Title: Protein content of healthy adult female BALB/c mouse lung (rows 1–458 of 3207)

Whole lungs were taken from healthy adult female BALB/c mice that carried no tumour and received no irradiation. They served as the baseline for a study of how the lung changes before breast cancer cells spread to it.

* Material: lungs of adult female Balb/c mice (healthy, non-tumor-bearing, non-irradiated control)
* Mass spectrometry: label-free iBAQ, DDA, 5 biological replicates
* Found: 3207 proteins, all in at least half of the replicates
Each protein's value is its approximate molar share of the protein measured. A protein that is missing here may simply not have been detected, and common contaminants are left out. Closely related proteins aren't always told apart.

1. H2ac20/Hist2h2aa1 (Histone H2A type 2-C) | 9.7%
2. Hbb-b1 (Hemoglobin subunit beta-1) | 9.6%
3. Hba (Hemoglobin subunit alpha) | 7.6%
4. H1-4 (Histone H1.4) | 2.7%
5. Alb (Albumin) | 2.5%
6. H2bc12/H2bc4/H2bc9/… (Histone H2B type 1-K) | 2.4%
7. Hbb-b2 (Hemoglobin subunit beta-2) | 1.9%
8. Crip2 (Cysteine-rich protein 2) | 1.8%
9. Actg1 (Actin, cytoplasmic 2) | 1.5%
10. Scgb1a1 (Uteroglobin) | 1.4%
11. Tagln2 (Transgelin-2) | 1.4%
12. Ager (Advanced glycosylation end product-specific receptor) | 1.2%
13. Prdx6 (Peroxiredoxin-6) | 1.1%
14. Cbr2 (Carbonyl reductase [NADPH] 2) | 0.98%
15. Rps27a/Uba52/Ubb/… (Ubiquitin-ribosomal protein eS31 fusion protein) | 0.96%
16. Tppp3 (Tubulin polymerization-promoting protein family member 3) | 0.82%
17. H1-3 (Histone H1.3) | 0.82%
18. Tubb4b (Tubulin beta-4B chain) | 0.77%
19. Cavin1 (Caveolae-associated protein 1) | 0.71%
20. Dbi (Acyl-CoA-binding protein) | 0.65%
21. Crip1 (Cysteine-rich protein 1) | 0.65%
22. Hmgb1 (High mobility group protein B1) | 0.61%
23. Vim (Vimentin) | 0.55%
24. Cavin2 (Caveolae-associated protein 2) | 0.54%
25. Pdia3 (Protein disulfide-isomerase A3) | 0.53%
26. Sptan1 (Spectrin alpha chain, non-erythrocytic 1) | 0.53%
27. Ppia (Peptidyl-prolyl cis-trans isomerase A) | 0.52%
28. Cav1 (Caveolin-1) | 0.5%
29. Hspa5 (Endoplasmic reticulum chaperone BiP) | 0.5%
30. Ywhaz (14-3-3 protein zeta/delta) | 0.49%
31. Inmt (Indolethylamine N-methyltransferase) | 0.47%
32. Cfl1 (Cofilin-1) | 0.45%
33. Fkbp1a (Peptidyl-prolyl cis-trans isomerase FKBP1A) | 0.41%
34. Myl12b (Myosin regulatory light chain 12B) | 0.41%
35. Anxa5 (Annexin A5) | 0.39%
36. H1-0 (Histone H1.0) | 0.39%
37. H1-5 (Histone H1.5) | 0.37%
38. Rhoa (Transforming protein RhoA) | 0.33%
39. Sod1 (Superoxide dismutase [Cu-Zn]) | 0.33%
40. S100a9 (Protein S100-A9) | 0.31%
41. Lmna (Prelamin-A/C) | 0.31%
42. Vcl (Vinculin) | 0.3%
43. Nherf2 (Na(+)/H(+) exchange regulatory cofactor NHE-RF2) | 0.3%
44. Marcks (Myristoylated alanine-rich C-kinase substrate) | 0.28%
45. Txn (Thioredoxin) | 0.28%
46. Tpm1 (Tropomyosin alpha-1 chain) | 0.27%
47. Tagln (Transgelin) | 0.26%
48. Anxa3 (Annexin A3) | 0.26%
49. Hspa8 (Heat shock cognate 71 kDa protein) | 0.25%
50. Gstm2 (Glutathione S-transferase Mu 2) | 0.24%
51. Atp6v1g1 (V-type proton ATPase subunit G 1) | 0.24%
52. Tpi1 (Triosephosphate isomerase) | 0.24%
53. Itgb1 (Integrin beta-1) | 0.23%
54. Pakap (PALM2-AKAP2 fusion protein) | 0.23%
55. Prx (Periaxin) | 0.22%
56. Pebp1 (Phosphatidylethanolamine-binding protein 1) | 0.22%
57. Psme1 (Proteasome activator complex subunit 1) | 0.22%
58. Npm1 (Nucleophosmin) | 0.22%
59. Sumo2/Sumo3 (Small ubiquitin-related modifier 2) | 0.22%, detected in 4 of 5
60. Cnn1 (Calponin-1) | 0.22%
61. Ube2l3 (Ubiquitin-conjugating enzyme E2 L3) | 0.21%
62. Rps25 (Small ribosomal subunit protein eS25) | 0.21%
63. Ctnna1 (Catenin alpha-1) | 0.2%
64. Tnni3 (Troponin I, cardiac muscle) | 0.2%
65. Msn (Moesin) | 0.2%
66. Fabp5 (Fatty acid-binding protein 5) | 0.19%
67. Cycs (Cytochrome c, somatic) | 0.19%
68. Ywhaq (14-3-3 protein theta) | 0.19%
69. Lasp1 (LIM and SH3 domain protein 1) | 0.19%
70. Hmgb2 (High mobility group protein B2) | 0.19%
71. Ywhab (14-3-3 protein beta/alpha) | 0.19%
72. Ppp1r14a (Protein phosphatase 1 regulatory subunit 14A) | 0.19%
73. Clic5 (Chloride intracellular channel protein 5) | 0.19%
74. Pdia6 (Protein disulfide-isomerase A6) | 0.19%
75. Uqcrb (Cytochrome b-c1 complex subunit 7) | 0.18%
76. Tuba1a/Tuba3a (Tubulin alpha-1A chain) | 0.17%
77. Npc2 (NPC intracellular cholesterol transporter 2) | 0.17%
78. Tln1 (Talin-1) | 0.17%
79. Hspe1 (10 kDa heat shock protein, mitochondrial) | 0.16%
80. Glo1 (Lactoylglutathione lyase) | 0.16%
81. Ttr (Transthyretin) | 0.16%
82. H2az2/H2az1 (Histone H2A.V) | 0.16%
83. Gapdh (Glyceraldehyde-3-phosphate dehydrogenase) | 0.16%
84. Eef1a1 (Elongation factor 1-alpha 1) | 0.15%
85. Vamp3 (Vesicle-associated membrane protein 3) | 0.15%
86. S100a11 (Protein S100-A11) | 0.15%
87. S100a6 (Protein S100-A6) | 0.15%
88. Atp5pd (ATP synthase peripheral stalk subunit d, mitochondrial) | 0.15%
89. Eef1d (Elongation factor 1-delta) | 0.15%
90. Cnn2 (Calponin-2) | 0.15%
91. Cd36 (Platelet glycoprotein 4) | 0.14%
92. Rps12 (Small ribosomal subunit protein eS12) | 0.14%
93. Arhgdia (Rho GDP-dissociation inhibitor 1) | 0.13%
94. Gimap4 (GTPase IMAP family member 4) | 0.13%
95. Anxa2 (Annexin A2) | 0.13%
96. H4c1 (Histone H4) | 0.13%
97. Pdlim1 (PDZ and LIM domain protein 1) | 0.13%
98. Eif5a (Eukaryotic translation initiation factor 5A-1) | 0.13%
99. Actc1 (Actin, alpha cardiac muscle 1) | 0.12%
100. Akap5 (A-kinase anchor protein 5) | 0.12%
101. Rps28 (Small ribosomal subunit protein eS28) | 0.12%
102. H3-3a/H3-5 (Histone H3.3) | 0.12%
103. Rpl22 (Large ribosomal subunit protein eL22) | 0.12%
104. Hnrnpa2b1 (Heterogeneous nuclear ribonucleoproteins A2/B1) | 0.12%
105. Ngp (Neutrophilic granule protein) | 0.12%
106. Gng12 (Guanine nucleotide-binding protein G(I)/G(S)/G(O) subunit gamma-12) | 0.12%
107. Rps17 (Small ribosomal subunit protein eS17) | 0.12%
108. Aldh1a1 (Aldehyde dehydrogenase 1A1) | 0.12%
109. Ostf1 (Osteoclast-stimulating factor 1) | 0.12%
110. Hspd1 (60 kDa heat shock protein, mitochondrial) | 0.11%
111. Dpysl2 (Dihydropyrimidinase-related protein 2) | 0.11%
112. Myl4 (Myosin light chain 4) | 0.11%
113. Ly6c1 (Lymphocyte antigen 6C1) | 0.11%
114. Bcam (Basal cell adhesion molecule) | 0.11%
115. Cbx3 (Chromobox protein homolog 3) | 0.11%
116. Hdgf (Hepatoma-derived growth factor) | 0.11%
117. S100a8 (Protein S100-A8) | 0.11%
118. Prdx1 (Peroxiredoxin-1) | 0.11%
119. Lmnb1 (Lamin-B1) | 0.11%
120. Sec61b (Protein transport protein Sec61 subunit beta) | 0.11%
121. Ckm (Creatine kinase M-type) | 0.11%
122. Calr (Calreticulin) | 0.11%
123. Aldh2 (Aldehyde dehydrogenase, mitochondrial) | 0.11%
124. Lyz2 (Lysozyme C-2) | 0.11%
125. Rplp2 (Large ribosomal subunit protein P2) | 0.1%
126. Zyx (Zyxin) | 0.1%
127. P4hb (Protein disulfide-isomerase) | 0.1%
128. Ywhae (14-3-3 protein epsilon) | 0.1%
129. Btf3l4 (Transcription factor BTF3 homolog 4) | 0.1%
130. Hnrnpk (Heterogeneous nuclear ribonucleoprotein K) | 0.1%
131. H1-1 (Histone H1.1) | 0.099%
132. S100a13 (Protein S100-A13) | 0.096%
133. Sod3 (Extracellular superoxide dismutase [Cu-Zn]) | 0.095%
134. Chmp4b (Charged multivesicular body protein 4b) | 0.094%
135. Sh3bgrl3 (SH3 domain-binding glutamic acid-rich-like protein 3) | 0.093%
136. Rps19 (Small ribosomal subunit protein eS19) | 0.092%
137. Eif4h (Eukaryotic translation initiation factor 4H) | 0.092%
138. Csrp1 (Cysteine and glycine-rich protein 1) | 0.092%
139. Gng5 (Guanine nucleotide-binding protein G(I)/G(S)/G(O) subunit gamma-5) | 0.091%
140. Hnrnpab (Heterogeneous nuclear ribonucleoprotein A/B) | 0.091%
141. Arpc5 (Actin-related protein 2/3 complex subunit 5) | 0.09%
142. Clic4 (Chloride intracellular channel protein 4) | 0.09%
143. Cavin3 (Caveolae-associated protein 3) | 0.088%
144. Apoa1 (Apolipoprotein A-I) | 0.087%
145. Cox6b1 (Cytochrome c oxidase subunit 6B1) | 0.086%
146. Eif1/Eif1b (Eukaryotic translation initiation factor 1) | 0.085%
147. Des (Desmin) | 0.085%
148. Hnrnpf (Heterogeneous nuclear ribonucleoprotein F) | 0.083%
149. St13 (Hsc70-interacting protein) | 0.083%
150. Sh3bgrl (Adapter Sh3bgrl) | 0.082%
151. Stip1 (Stress-induced-phosphoprotein 1) | 0.082%
152. Hsp90ab1 (Heat shock protein HSP 90-beta) | 0.081%
153. Gstm1 (Glutathione S-transferase Mu 1) | 0.081%
154. Rap1b (Ras-related protein Rap-1b) | 0.081%
155. Ptma (Prothymosin alpha) | 0.08%
156. Hsp90b1 (Endoplasmin) | 0.079%
157. B2m (Beta-2-microglobulin) | 0.077%
158. Cdc42 (Cell division control protein 42 homolog) | 0.077%
159. Serpina1b (Alpha-1-antitrypsin 1-2) | 0.076%
160. Eno1 (Alpha-enolase) | 0.076%
161. Dnajc8 (DnaJ homolog subfamily C member 8) | 0.076%
162. Cnn3 (Calponin-3) | 0.075%
163. Hist1h2ap/Hist1h2ao/Hist1h2an/… (Histone H2A type 1-P) | 0.075%
164. Ckap4 (Cytoskeleton-associated protein 4) | 0.075%
165. Stx7 (Syntaxin-7) | 0.071%
166. Map4 (Microtubule-associated protein 4) | 0.071%
167. Ncl (Nucleolin) | 0.071%
168. Pf4 (Platelet factor 4) | 0.071%
169. Pdap1 (28 kDa heat- and acid-stable phosphoprotein) | 0.071%
170. Selenbp1/Selenbp2 (Methanethiol oxidase) | 0.07%
171. Myh6 (Myosin-6) | 0.069%
172. Cd9 (CD9 antigen) | 0.068%
173. Vamp8 (Vesicle-associated membrane protein 8) | 0.068%
174. Hspb1 (Heat shock protein beta-1) | 0.068%
175. Akap12 (A-kinase anchor protein 12) | 0.067%
176. Lum (Lumican) | 0.067%
177. Ahsg (Alpha-2-HS-glycoprotein) | 0.067%
178. Dbnl (Drebrin-like protein) | 0.067%
179. Tbca (Tubulin-specific chaperone A) | 0.067%
180. Lgals1 (Galectin-1) | 0.067%
181. Gprc5a (Retinoic acid-induced protein 3) | 0.067%
182. Rps14 (Small ribosomal subunit protein uS11) | 0.066%
183. Sarnp (SAP domain-containing ribonucleoprotein) | 0.066%
184. Hspa9 (Stress-70 protein, mitochondrial) | 0.066%
185. Mif (Macrophage migration inhibitory factor) | 0.065%
186. Atp5po (ATP synthase peripheral stalk subunit OSCP, mitochondrial) | 0.064%
187. Rbm3 (RNA-binding protein 3) | 0.064%
188. Gstp1/Gstp2 (Glutathione S-transferase P 1) | 0.064%
189. Snx1 (Sorting nexin-1) | 0.064%
190. Rplp1 (Large ribosomal subunit protein P1) | 0.064%
191. Tubb5 (Tubulin beta-5 chain) | 0.063%
192. Ybx1 (Y-box-binding protein 1) | 0.063%
193. Ehd2 (EH domain-containing protein 2) | 0.063%
194. Acaa2 (3-ketoacyl-CoA thiolase, mitochondrial) | 0.063%
195. Gng11 (Guanine nucleotide-binding protein G(I)/G(S)/G(O) subunit gamma-11) | 0.063%
196. Aldoa (Fructose-bisphosphate aldolase A) | 0.062%
197. Btf3 (Transcription factor BTF3) | 0.062%
198. Ndufa7 (NADH dehydrogenase [ubiquinone] 1 alpha subcomplex subunit 7) | 0.061%
199. Ranbp1 (Ran-specific GTPase-activating protein) | 0.061%
200. Pacsin2 (Protein kinase C and casein kinase substrate in neurons protein 2) | 0.061%
201. Vapa (Vesicle-associated membrane protein-associated protein A) | 0.06%
202. Cbx1 (Chromobox protein homolog 1) | 0.06%
203. Nme2 (Nucleoside diphosphate kinase B) | 0.059%
204. Ube2i (SUMO-conjugating enzyme UBC9) | 0.059%
205. Krt7 (Keratin, type II cytoskeletal 7) | 0.059%
206. Hnrnpa3 (Heterogeneous nuclear ribonucleoprotein A3) | 0.059%
207. Mustn1 (Musculoskeletal embryonic nuclear protein 1) | 0.058%
208. Flna (Filamin-A) | 0.057%
209. Lin7c (Protein lin-7 homolog C) | 0.057%
210. Kank3 (KN motif and ankyrin repeat domain-containing protein 3) | 0.057%
211. Hpcal1 (Hippocalcin-like protein 1) | 0.056%
212. Canx (Calnexin) | 0.056%
213. Stx12 (Syntaxin-12) | 0.056%
214. Mapt (Microtubule-associated protein tau) | 0.056%
215. Limch1 (LIM and calponin homology domains-containing protein 1) | 0.056%
216. Nudc (Nuclear migration protein nudC) | 0.056%
217. Anp32a (Acidic leucine-rich nuclear phosphoprotein 32 family member A) | 0.056%
218. Hnrnpd (Heterogeneous nuclear ribonucleoprotein D0) | 0.055%
219. Rps20 (Small ribosomal subunit protein uS10) | 0.055%
220. Atox1 (Copper transport protein ATOX1) | 0.055%
221. Hmga1 (High mobility group protein HMG-I/HMG-Y) | 0.054%
222. Nucks1 (Nuclear ubiquitous casein and cyclin-dependent kinase substrate 1) | 0.054%
223. Camp (Cathelicidin antimicrobial peptide) | 0.054%
224. Rps5 (Small ribosomal subunit protein uS7) | 0.053%
225. H2-D1 (H-2 class I histocompatibility antigen, D-D alpha chain) | 0.053%
226. Rps21 (Small ribosomal subunit protein eS21) | 0.053%
227. Ak1 (Adenylate kinase isoenzyme 1) | 0.052%
228. Etf1 (Eukaryotic peptide chain release factor subunit 1) | 0.052%
229. Ppp1r11 (E3 ubiquitin-protein ligase PPP1R11) | 0.052%
230. Anxa1 (Annexin A1) | 0.052%
231. Sod2 (Superoxide dismutase [Mn], mitochondrial) | 0.052%
232. Serbp1 (SERPINE1 mRNA-binding protein 1) | 0.052%
233. Ptges3 (Prostaglandin E synthase 3) | 0.051%
234. Ca2 (Carbonic anhydrase 2) | 0.051%
235. Cltb (Clathrin light chain B) | 0.051%
236. Cttn (Src substrate cortactin) | 0.05%
237. Tspan8 (Tetraspanin-8) | 0.05%
238. Prdx5 (Peroxiredoxin-5, mitochondrial) | 0.05%
239. Tcea1 (Transcription elongation factor A protein 1) | 0.049%
240. Serpina3k (Serine protease inhibitor A3K) | 0.049%
241. Kgd4 (Alpha-ketoglutarate dehydrogenase component 4) | 0.049%
242. Pcbp1 (Poly(rC)-binding protein 1) | 0.048%
243. Sptbn1 (Spectrin beta chain, non-erythrocytic 1) | 0.048%
244. Apoe (Apolipoprotein E) | 0.048%
245. Rpl17 (Large ribosomal subunit protein uL22) | 0.048%
246. Atp5f1b (ATP synthase F(1) complex catalytic subunit beta, mitochondrial) | 0.048%
247. Eif4b (Eukaryotic translation initiation factor 4B) | 0.047%
248. Cse1l (Exportin-2) | 0.047%
249. Dstn (Destrin) | 0.047%
250. Scp2 (Sterol carrier protein 2) | 0.047%
251. Clic3 (Chloride intracellular channel protein 3) | 0.047%
252. F11r (Junctional adhesion molecule A) | 0.047%
253. Gng2 (Guanine nucleotide-binding protein G(I)/G(S)/G(O) subunit gamma-2) | 0.047%
254. Tmpo (Lamina-associated polypeptide 2, isoforms beta/delta/epsilon/gamma) | 0.047%
255. Cyb5a (Cytochrome b5) | 0.047%
256. Fhl1 (Four and a half LIM domains protein 1) | 0.046%
257. Plin3 (Perilipin-3) | 0.046%
258. Tpd52l2 (Tumor protein D54) | 0.046%
259. Atp5if1 (ATPase inhibitor, mitochondrial) | 0.046%
260. Actn4 (Alpha-actinin-4) | 0.045%
261. Idh2 (Isocitrate dehydrogenase [NADP], mitochondrial) | 0.045%
262. Lmnb2 (Lamin-B2) | 0.045%
263. Sf1 (Splicing factor 1) | 0.045%
264. Ywhag (14-3-3 protein gamma) | 0.044%
265. Efhd2 (EF-hand domain-containing protein D2) | 0.044%
266. Mdh2 (Malate dehydrogenase, mitochondrial) | 0.044%
267. Hint1 (Adenosine 5'-monophosphoramidase HINT1) | 0.044%
268. Ddt (D-dopachrome decarboxylase) | 0.044%
269. Rbm8a (RNA-binding protein 8A) | 0.044%
270. Tf (Serotransferrin) | 0.043%
271. Psmb10 (Proteasome subunit beta type-10) | 0.043%
272. Mtdh (Protein LYRIC) | 0.043%
273. Park7 (Parkinson disease protein 7 homolog) | 0.043%
274. Cmpk1 (UMP-CMP kinase) | 0.043%
275. Ppp1r12a (Protein phosphatase 1 regulatory subunit 12A) | 0.042%
276. Cast (Calpastatin) | 0.042%
277. Ndufs6 (NADH dehydrogenase [ubiquinone] iron-sulfur protein 6, mitochondrial) | 0.042%
278. Prelp (Prolargin) | 0.042%
279. Arf1/Arf3/Arf2 (ADP-ribosylation factor 1) | 0.042%
280. Calm3/Calm2/Calm1/… (Calmodulin-3) | 0.041%
281. Prdx2 (Peroxiredoxin-2) | 0.041%
282. Ca4 (Carbonic anhydrase 4) | 0.041%
283. Pawr (PRKC apoptosis WT1 regulator protein) | 0.041%
284. Stmn1 (Stathmin) | 0.04%
285. Ckb (Creatine kinase B-type) | 0.04%
286. Mecp2 (Methyl-CpG-binding protein 2) | 0.04%
287. Rsu1 (Ras suppressor protein 1) | 0.039%
288. Epn2 (Epsin-2) | 0.039%
289. Ca3 (Carbonic anhydrase 3) | 0.039%
290. Sftpa1 (Pulmonary surfactant-associated protein A) | 0.038%
291. Snu13 (NHP2-like protein 1) | 0.038%
292. Rrbp1 (Ribosome-binding protein 1) | 0.038%
293. Idh1 (Isocitrate dehydrogenase [NADP] cytoplasmic) | 0.038%
294. Vasp (Vasodilator-stimulated phosphoprotein) | 0.038%
295. Aqp1 (Aquaporin-1) | 0.038%
296. Ddah2 (Putative hydrolase DDAH2) | 0.038%
297. Ube2n (Ubiquitin-conjugating enzyme E2 N) | 0.038%
298. Mal2 (Protein MAL2) | 0.038%
299. Uqcrh (Cytochrome b-c1 complex subunit 6, mitochondrial) | 0.037%
300. Sri (Sorcin) | 0.037%
301. Ppl (Periplakin) | 0.037%
302. Idh3a (Isocitrate dehydrogenase [NAD] subunit alpha, mitochondrial) | 0.037%
303. Ndufa4 (Cytochrome c oxidase subunit NDUFA4) | 0.037%
304. Lsp1 (Lymphocyte-specific protein 1) | 0.037%
305. Lrpap1 (Alpha-2-macroglobulin receptor-associated protein) | 0.037%
306. Nherf1 (Na(+)/H(+) exchange regulatory cofactor NHE-RF1) | 0.037%
307. Cwc15 (Spliceosome-associated protein CWC15 homolog) | 0.036%
308. Cd93 (Complement component C1q receptor) | 0.036%
309. Fadd (FAS-associated death domain protein) | 0.036%
310. Pym1 (Partner of Y14 and mago) | 0.036%
311. Ces1d (Carboxylesterase 1D) | 0.036%
312. Fau (Ubiquitin-like FUBI-ribosomal protein eS30 fusion protein) | 0.036%
313. Tjp1 (Tight junction protein 1) | 0.035%
314. Cgn (Cingulin) | 0.035%
315. Wasf2 (Actin-binding protein WASF2) | 0.035%
316. Erh (Enhancer of rudimentary homolog) | 0.035%
317. Atp5f1a (ATP synthase F(1) complex subunit alpha, mitochondrial) | 0.035%
318. Pdlim2 (PDZ and LIM domain protein 2) | 0.035%
319. Pfdn6 (Prefoldin subunit 6) | 0.035%
320. Hmgb3 (High mobility group protein B3) | 0.035%
321. Ehd4 (EH domain-containing protein 4) | 0.035%
322. Ak3 (GTP:AMP phosphotransferase AK3, mitochondrial) | 0.034%
323. Manf (Mesencephalic astrocyte-derived neurotrophic factor) | 0.034%
324. Atp5me (ATP synthase F(0) complex subunit e, mitochondrial) | 0.034%
325. Cstb (Cystatin-B) | 0.034%
326. Pdcd5 (Programmed cell death protein 5) | 0.034%
327. Ndufb10 (NADH dehydrogenase [ubiquinone] 1 beta subcomplex subunit 10) | 0.034%
328. Gnb1 (Guanine nucleotide-binding protein G(I)/G(S)/G(T) subunit beta-1) | 0.034%
329. Gmfb (Glia maturation factor beta) | 0.034%
330. Myzap (Myocardial zonula adherens protein) | 0.033%
331. Clic1 (Chloride intracellular channel protein 1) | 0.033%
332. Clint1 (Clathrin interactor 1) | 0.033%
333. Abracl (Costars family protein ABRACL) | 0.033%
334. Pcp4l1 (Purkinje cell protein 4-like protein 1) | 0.033%
335. Cat (Catalase) | 0.033%
336. Fgf1 (Fibroblast growth factor 1) | 0.032%
337. Tpm4 (Tropomyosin alpha-4 chain) | 0.032%
338. Sarg (Specifically androgen-regulated gene protein) | 0.032%
339. Ywhah (14-3-3 protein eta) | 0.032%
340. Ube2v2 (Ubiquitin-conjugating enzyme E2 variant 2) | 0.032%
341. Alcam (CD166 antigen) | 0.032%
342. Plvap (Plasmalemma vesicle-associated protein) | 0.032%
343. Prkcsh (Glucosidase 2 subunit beta) | 0.032%
344. Ppp1r14c (Protein phosphatase 1 regulatory subunit 14C) | 0.032%
345. Eif3j1/Eif3j2 (Eukaryotic translation initiation factor 3 subunit J-A) | 0.032%
346. Rac1/Rac3 (Ras-related C3 botulinum toxin substrate 1) | 0.031%
347. Pura (Transcriptional activator protein Pur-alpha) | 0.031%
348. Capg (Macrophage-capping protein) | 0.031%
349. Bgn (Biglycan) | 0.031%
350. Chchd3 (MICOS complex subunit Mic19) | 0.031%
351. Carhsp1 (Calcium-regulated heat stable protein 1) | 0.031%
352. Tpm3 (Tropomyosin alpha-3 chain) | 0.031%
353. Cbr1 (Carbonyl reductase [NADPH] 1) | 0.03%
354. Dusp3 (Dual specificity protein phosphatase 3) | 0.03%
355. Csrp3 (Cysteine and glycine-rich protein 3) | 0.03%
356. Psmd4 (26S proteasome non-ATPase regulatory subunit 4) | 0.03%
357. Ddah1 (N(G),N(G)-dimethylarginine dimethylaminohydrolase 1) | 0.03%
358. Rbp1 (Retinol-binding protein 1) | 0.03%
359. Nppa (Natriuretic peptides A) | 0.03%
360. Mdh1 (Malate dehydrogenase, cytoplasmic) | 0.029%
361. Pgrmc2 (Membrane-associated progesterone receptor component 2) | 0.029%
362. Atp5pf (ATP synthase peripheral stalk subunit F6, mitochondrial) | 0.029%
363. Fkbp3 (Peptidyl-prolyl cis-trans isomerase FKBP3) | 0.029%
364. Lrrc59 (Leucine-rich repeat-containing protein 59) | 0.029%
365. Cd47 (Leukocyte surface antigen CD47) | 0.029%
366. Psme2 (Proteasome activator complex subunit 2) | 0.029%
367. Hnrnph1 (Heterogeneous nuclear ribonucleoprotein H) | 0.029%
368. Vapb (Vesicle-associated membrane protein-associated protein B) | 0.029%
369. S100a10 (Protein S100-A10) | 0.028%
370. Anxa6 (Annexin A6) | 0.028%
371. Acadm (Medium-chain specific acyl-CoA dehydrogenase, mitochondrial) | 0.028%
372. Set (Protein SET) | 0.028%
373. Lrrfip1 (Leucine-rich repeat flightless-interacting protein 1) | 0.028%
374. Slc25a4 (ADP/ATP translocase 1) | 0.028%
375. Arpc5l (Actin-related protein 2/3 complex subunit 5-like protein) | 0.028%
376. Myl6 (Myosin light polypeptide 6) | 0.027%
377. Tkt (Transketolase) | 0.027%
378. Lzic (Protein LZIC) | 0.027%
379. Erp44 (Endoplasmic reticulum resident protein 44) | 0.027%
380. Igfbp7 (Insulin-like growth factor-binding protein 7) | 0.027%
381. Cav2 (Caveolin-2) | 0.027%
382. Mfap4 (Microfibril-associated glycoprotein 4) | 0.027%
383. Cnbp (CCHC-type zinc finger nucleic acid binding protein) | 0.027%
384. Pgrmc1 (Membrane-associated progesterone receptor component 1) | 0.027%
385. Rpl31 (Large ribosomal subunit protein eL31) | 0.027%
386. Fus (RNA-binding protein FUS) | 0.027%
387. Rala (Ras-related protein Ral-A) | 0.027%
388. Cdh5 (Cadherin-5) | 0.027%
389. Ctsz (Cathepsin Z) | 0.026%
390. Nsfl1c (NSFL1 cofactor p47) | 0.026%
391. Gsn (Gelsolin) | 0.026%
392. Caprin1 (Caprin-1) | 0.026%
393. Atp6v1e1 (V-type proton ATPase subunit E 1) | 0.026%
394. Thbd (Thrombomodulin) | 0.026%
395. Vcp (Transitional endoplasmic reticulum ATPase) | 0.026%
396. Anxa4 (Annexin A4) | 0.026%
397. Pfn1 (Profilin-1) | 0.026%
398. Myl9 (Myosin regulatory light polypeptide 9) | 0.026%
399. Pkm (Pyruvate kinase PKM) | 0.026%
400. Tppp (Tubulin polymerization-promoting protein) | 0.026%
401. Cox6c (Cytochrome c oxidase subunit 6C) | 0.026%
402. Lcp1 (Plastin-2) | 0.026%
403. Pgam1 (Phosphoglycerate mutase 1) | 0.026%
404. Ldha (L-lactate dehydrogenase A chain) | 0.025%
405. Agrn (Agrin) | 0.025%
406. Timm13 (Mitochondrial import inner membrane translocase subunit Tim13) | 0.025%
407. H2-Aa (H-2 class II histocompatibility antigen, A-D alpha chain) | 0.025%
408. Gpihbp1 (Glycosylphosphatidylinositol-anchored high density lipoprotein-binding protein 1) | 0.025%
409. Cdc42ep4 (Cdc42 effector protein 4) | 0.025%
410. Bin2 (Bridging integrator 2) | 0.025%
411. Trip10 (Cdc42-interacting protein 4) | 0.025%
412. Myh9 (Myosin-9) | 0.024%
413. Gyg1 (Glycogenin-1) | 0.024%
414. Krt19 (Keratin, type I cytoskeletal 19) | 0.024%
415. Ddrgk1 (DDRGK domain-containing protein 1) | 0.024%
416. Etfa (Electron transfer flavoprotein subunit alpha, mitochondrial) | 0.024%
417. Hibadh (3-hydroxyisobutyrate dehydrogenase, mitochondrial) | 0.024%
418. Fabp4 (Fatty acid-binding protein, adipocyte) | 0.024%
419. Arpp19 (cAMP-regulated phosphoprotein 19) | 0.023%
420. Aco2 (Aconitate hydratase, mitochondrial) | 0.023%
421. Cdkn1b (Cyclin-dependent kinase inhibitor 1B) | 0.023%
422. Ctnnd1 (Catenin delta-1) | 0.023%
423. Tjp2 (Tight junction protein 2) | 0.023%
424. Rad23b (UV excision repair protein RAD23 homolog B) | 0.023%
425. Rpl12 (Large ribosomal subunit protein uL11) | 0.023%
426. Gnai2 (Guanine nucleotide-binding protein G(i) subunit alpha-2) | 0.023%
427. Cap1 (Adenylyl cyclase-associated protein 1) | 0.023%
428. Rab11b/Rab11a (Ras-related protein Rab-11B) | 0.023%
429. S100a16 (Protein S100-A16) | 0.023%
430. Ccdc85c (Coiled-coil domain-containing protein 85C) | 0.023%
431. Pbxip1 (Pre-B-cell leukemia transcription factor-interacting protein 1) | 0.023%
432. Pgk1 (Phosphoglycerate kinase 1) | 0.023%
433. H2-K1 (H-2 class I histocompatibility antigen, K-D alpha chain) | 0.023%
434. Vti1b (Vesicle transport through interaction with t-SNAREs homolog 1B) | 0.022%
435. Tnks1bp1 (182 kDa tankyrase-1-binding protein) | 0.022%
436. Ace (Angiotensin-converting enzyme) | 0.022%
437. Acyp2 (Acylphosphatase-2) | 0.022%
438. Sftpb (Pulmonary surfactant-associated protein B) | 0.022%
439. Txlna (Alpha-taxilin) | 0.022%
440. Dynll2 (Dynein light chain 2, cytoplasmic) | 0.022%
441. Pcnp (PEST proteolytic signal-containing nuclear protein) | 0.022%
442. Qki (KH domain-containing RNA-binding protein QKI) | 0.022%
443. Gpx1 (Glutathione peroxidase 1) | 0.022%
444. Serpina1c/Serpina1a (Alpha-1-antitrypsin 1-3) | 0.022%
445. Drap1 (Dr1-associated corepressor) | 0.021%
446. Rida (2-iminobutanoate/2-iminopropanoate deaminase) | 0.021%
447. Nt5c (5'(3')-deoxyribonucleotidase, cytosolic type) | 0.021%
448. Epb41l2 (Band 4.1-like protein 2) | 0.021%
449. Eea1 (Early endosome antigen 1) | 0.021%
450. Sdhb (Succinate dehydrogenase [ubiquinone] iron-sulfur subunit, mitochondrial) | 0.021%
451. Ptbp1 (Polypyrimidine tract-binding protein 1) | 0.021%
452. Prr15l (Proline-rich protein 15-like protein) | 0.021%
453. Tmcc2 (Transmembrane and coiled-coil domains protein 2) | 0.021%
454. Pea15 (Astrocytic phosphoprotein PEA-15) | 0.021%
455. Aimp1 (Aminoacyl tRNA synthase complex-interacting multifunctional protein 1) | 0.021%
456. Atp1b1 (Sodium/potassium-transporting ATPase subunit beta-1) | 0.021%
457. Epn1 (Epsin-1) | 0.021%
458. Rhoc (Rho-related GTP-binding protein RhoC) | 0.021%

Beside histones and the cytoskeleton, lung-specific proteins rank high, including the type I alveolar cell receptor Ager, the club cell secretory protein uteroglobin (Scgb1a1) and caveolae proteins typical of alveolar and endothelial cells. Hemoglobin and albumin show that blood remains in the tissue. Cardiac troponin T, atrial myosin light chain and myoglobin probably come from the cardiac muscle sleeves around the mouse pulmonary veins.